# alc-1, Allantoicase, Neurospora crassa [P18407]

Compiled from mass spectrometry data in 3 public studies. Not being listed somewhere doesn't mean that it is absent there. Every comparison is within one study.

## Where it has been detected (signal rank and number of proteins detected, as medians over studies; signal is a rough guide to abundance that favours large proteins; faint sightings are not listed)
  mycelium: no. 560 of 3600 (1 study)
  cultured cells: no. 610 of 3200 (2 studies, 610 to 620)
  conidia: no. 870 of 3600 (1 study)